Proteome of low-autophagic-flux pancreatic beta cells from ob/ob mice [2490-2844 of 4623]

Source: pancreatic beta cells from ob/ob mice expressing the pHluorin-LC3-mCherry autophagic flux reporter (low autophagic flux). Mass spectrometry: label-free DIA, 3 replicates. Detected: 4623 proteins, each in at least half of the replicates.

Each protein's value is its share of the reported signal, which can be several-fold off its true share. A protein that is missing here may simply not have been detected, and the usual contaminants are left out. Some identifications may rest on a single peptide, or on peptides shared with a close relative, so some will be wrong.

GCLC: 35 ppm; Gsk3a: 35 ppm; RHOG: 35 ppm; Ctnnbl1: 35 ppm; Cobll1: 35 ppm; Baz1b: 35 ppm; Git1: 35 ppm; Fam20a: 34 ppm.
Nub1: 34 ppm; Vcpip1: 34 ppm; Lnpep: 34 ppm; Sult1d1: 34 ppm; Cpsf3: 34 ppm; Clns1a: 34 ppm; Nkiras2: 34 ppm; Emd: 34 ppm.
Dctn5: 34 ppm; Sltm: 34 ppm; Ppp2r5e: 34 ppm; Lmf2: 34 ppm; Zng1: 34 ppm; Wasf2: 34 ppm; Prepl: 34 ppm; Gpr180: 34 ppm.
Macrod1: 34 ppm; Psmg1: 34 ppm; Isg20: 34 ppm; Clip2: 34 ppm; Asph: 34 ppm; Dhrs1: 34 ppm; CASR: 34 ppm; Hdhd3: 34 ppm.
Hgs: 34 ppm; Nudt14: 34 ppm; Acsl4: 34 ppm; Gtpbp4: 34 ppm; Slc25a25: 34 ppm; Pef1: 34 ppm; Xpo5: 34 ppm; Ror2: 34 ppm.
Paip1: 34 ppm; Ncbp1: 34 ppm; Uaca: 34 ppm; Atp2c1: 34 ppm; Mospd2: 33 ppm; Elmod2: 33 ppm; St6gal1: 33 ppm; Pigb: 33 ppm.
Kiaa0319l: 33 ppm; Golm1: 33 ppm; Prpf38a: 33 ppm; Tial1: 33 ppm; Serpini1: 33 ppm; Stat5b: 33 ppm; STK38: 33 ppm; Bola2: 33 ppm.
Tbc1d9b: 33 ppm; Fahd1: 33 ppm; Cryba2: 33 ppm; Dennd4c: 33 ppm; Poglut1: 33 ppm; Plg: 33 ppm; CTNNA2: 33 ppm; Fads6: 33 ppm.
Rufy1: 33 ppm; Sart1: 33 ppm; SCAMP1: 33 ppm; Dusp23: 33 ppm; Vps11: 33 ppm; Rbm25: 33 ppm; Rnf14: 33 ppm; Srsf4: 33 ppm.
Clip1: 33 ppm; Pus7: 33 ppm; UBE2E1/UBE2E3/UBE2E2: 33 ppm; PAK3: 33 ppm; Trappc4: 33 ppm; Celf1: 33 ppm; Tcof1: 33 ppm; Q99KU6 (Bombesin receptor-activated protein C6orf89 homolog): 33 ppm.
Exoc6b: 32 ppm; Mtarc2: 32 ppm; Anapc4: 32 ppm; Akt1s1: 32 ppm; Clasp1: 32 ppm; Ccdc124: 32 ppm; LIMS1: 32 ppm; Tspan31: 32 ppm.
Ech1: 32 ppm; Dnajc19: 32 ppm; Akap9: 32 ppm; Chmp7: 32 ppm; Cert1: 32 ppm; Atg5: 32 ppm; Mpdu1: 32 ppm; POLR2H: 32 ppm.
Ppm1a: 32 ppm; Nhlrc3: 32 ppm; Sdk2: 32 ppm; Hspbp1: 32 ppm; Bmp1: 32 ppm; FAM50A: 32 ppm; CSTF1: 32 ppm; Clpb: 32 ppm.
Arfrp1: 32 ppm; Ltn1: 32 ppm; H6pd: 32 ppm; Naa25: 32 ppm; Hspg2: 32 ppm; Slc35b3: 32 ppm; RTN4IP1: 32 ppm; AP3S1: 32 ppm.
Avl9: 32 ppm; Exoc5: 32 ppm; Abcf3: 32 ppm; Slc29a1: 32 ppm; Mpp1: 32 ppm; Iah1: 32 ppm; TIMM8A: 32 ppm; Sncb: 32 ppm.
Exoc8: 32 ppm; POLR2E: 32 ppm; Gfer: 32 ppm; Luc7l: 32 ppm; Msh6: 32 ppm; Emc7: 32 ppm; M6pr: 31 ppm; Klc2: 31 ppm.
Dtymk: 31 ppm; Gprasp2: 31 ppm; Pcyox1l: 31 ppm; Sik3: 31 ppm; Gtf2b: 31 ppm; RPL39/RPL39P5: 31 ppm; Fbxo6: 31 ppm; ALDH1B1: 31 ppm.
Nup210: 31 ppm; LYSMD2: 31 ppm; Ddhd2: 31 ppm; Prune1: 31 ppm; Q9CRC3 (UPF0235 protein C15orf40 homolog): 31 ppm; Pde4dip: 31 ppm; Cpeb3: 31 ppm; Cpsf1: 31 ppm.
Gripap1: 31 ppm; Lyrm4: 31 ppm; RABGGTB: 31 ppm; Ace2: 31 ppm; Lclat1: 31 ppm; Rbpms: 31 ppm; Tprkb: 31 ppm; Smpd2: 31 ppm.
Focad: 31 ppm; Ssu72: 31 ppm; Gstk1: 31 ppm; Rtn3: 30 ppm; Appl2: 30 ppm; Rbm26: 30 ppm; Pip4k2a: 30 ppm; Prpf3: 30 ppm.
Hccs: 30 ppm; Coa7: 30 ppm; Ago1: 30 ppm; Ilk: 30 ppm; Trmt6: 30 ppm; Gnpnat1: 30 ppm; Eipr1: 30 ppm; Tubgcp2: 30 ppm.
Ptdss1: 30 ppm; Abcb10: 30 ppm; Itpr1/Itpr2: 30 ppm; Mrpl45: 30 ppm; Mtmr3: 30 ppm; Add1: 30 ppm; Scrib: 30 ppm; Mrpl28: 30 ppm.
ERC1: 30 ppm; Supt5h: 30 ppm; Ano8: 30 ppm; Diaph1: 30 ppm; Glp1r: 30 ppm; Agpat5: 30 ppm; Ube2r2: 30 ppm; Grsf1: 30 ppm.
Ganc: 30 ppm; Thoc3: 30 ppm; SYVN1: 30 ppm; Anxa3: 30 ppm; Lancl2: 30 ppm; Ap1m1: 30 ppm; Znf326: 30 ppm; Lbr: 30 ppm.
Slc11a2: 30 ppm; Mcm2: 30 ppm; TACC1: 30 ppm; Micu3: 30 ppm; MYH10: 30 ppm; Taok1/Taok3: 30 ppm; Ttc39b: 30 ppm; Dnm3: 29 ppm.
Fbxw10: 29 ppm; Ergic2: 29 ppm; Irf2bp1: 29 ppm; Lgmn: 29 ppm; Osbpl8: 29 ppm; GPR89A/GPR89B: 29 ppm; Psat1: 29 ppm; Suox: 29 ppm.
Supv3l1: 29 ppm; PRKCB: 29 ppm; Epm2aip1: 29 ppm; Gusb: 29 ppm; Ano10: 29 ppm; Inpp5f: 29 ppm; Thnsl1: 29 ppm; Polr1b: 29 ppm.
Eif2b2: 29 ppm; Chmp6: 29 ppm; Map10: 29 ppm; Ciao1: 29 ppm; Spryd4: 29 ppm; Large2: 29 ppm; Bles03: 29 ppm; Thoc5: 29 ppm.
Nudcd3: 29 ppm; Adi1: 29 ppm; Parva: 29 ppm; S100a13: 29 ppm; Itpr3: 29 ppm; Ddx18: 29 ppm; Upp1: 29 ppm; Tmed8: 29 ppm.
Pdxk: 29 ppm; Snx30: 29 ppm; Rint1: 28 ppm; Parn: 28 ppm; Kif21a: 28 ppm; NFASC: 28 ppm; CAMK1: 28 ppm; Oat: 28 ppm.
Tagln3: 28 ppm; Enpep: 28 ppm; Map6: 28 ppm; GSK3B: 28 ppm; LSM6: 28 ppm; Stag2/Stag1: 28 ppm; Manba: 28 ppm; Dynlt1: 28 ppm.
Pkp3: 28 ppm; Vstm2l: 28 ppm; Stk39: 28 ppm; Ccz1: 28 ppm; Rtn1: 28 ppm; Hook1: 28 ppm; Taco1: 28 ppm; ANKRD17: 28 ppm.
Dnajb12: 28 ppm; Tmem87a: 28 ppm; DCAF8: 28 ppm; Rimoc1: 28 ppm; Ubxn7: 28 ppm; PPP2R5B: 28 ppm; Mboat7: 28 ppm; Mark2: 28 ppm.
KPNA4: 28 ppm; Nampt: 28 ppm; KDELR1: 28 ppm; Ap1g2: 28 ppm; Shtn1: 28 ppm; Nedd4l: 28 ppm; Synj1: 28 ppm; Efhd2: 28 ppm.
Uap1: 28 ppm; Nhlrc2: 28 ppm; Mtnd4: 28 ppm; Las1l: 28 ppm; GPAA1: 28 ppm; Atl1: 28 ppm; Kpna6: 28 ppm; Dock11: 28 ppm.
Trip12: 28 ppm; Apom: 28 ppm; Usp15: 28 ppm; DESI1: 28 ppm; Rbm22: 27 ppm; Prkdc: 27 ppm; Ik: 27 ppm; Tmem254: 27 ppm.
Nbea/Lrba: 27 ppm; Ids: 27 ppm; Anks1a: 27 ppm; Klc1/Klc3/Klc4: 27 ppm; LYPLA2: 27 ppm; Cdk11b: 27 ppm; Mrfap1: 27 ppm; Tmf1: 27 ppm.
Rbm3: 27 ppm; Mrpl39: 27 ppm; Snap23: 27 ppm; Atl3: 27 ppm; KDM1A: 27 ppm; Acyp2: 27 ppm; Spag7: 27 ppm; Gcc2: 27 ppm.
PAX6: 27 ppm; Tatdn1: 27 ppm; Slc39a7: 27 ppm; CLP1: 27 ppm; Sympk: 27 ppm; Scyl1: 27 ppm; RBBP5: 27 ppm; Mov10: 27 ppm.
Prss53: 27 ppm; Nifk: 27 ppm; Txnrd2/Txnrd1: 27 ppm; Iap: 27 ppm; Cc2d1b: 27 ppm; Serhl: 27 ppm; Tmem256: 27 ppm; Dtd2: 26 ppm.
Cers6: 26 ppm; Klc3/Klc4: 26 ppm; Becn1: 26 ppm; RBM5: 26 ppm; CCDC43: 26 ppm; Atrx: 26 ppm; Nudt2: 26 ppm; Golim4: 26 ppm.
Snrnp27: 26 ppm; Fkbp15: 26 ppm; Adck5: 26 ppm; Cdk4: 26 ppm; Afdn: 26 ppm; Eef1akmt2: 26 ppm; Naa10: 26 ppm; Nup160: 26 ppm.
Pggt1b: 26 ppm; Rapgef5: 26 ppm; PRP4K: 26 ppm; Cc2d1a: 26 ppm; Timm17b: 26 ppm; Myadm: 26 ppm; Larp4b: 26 ppm; Rrs1: 26 ppm.
Arl5c/Arl5a/Arl5b: 26 ppm; Nqo1: 26 ppm; Lsm14a: 26 ppm; Gcc1: 26 ppm; Dop1b: 26 ppm; Cpt1a: 26 ppm; Trappc9: 26 ppm; PIGK: 26 ppm.
Ubqln4: 26 ppm; Sh3bgrl3: 26 ppm; Vps50: 26 ppm.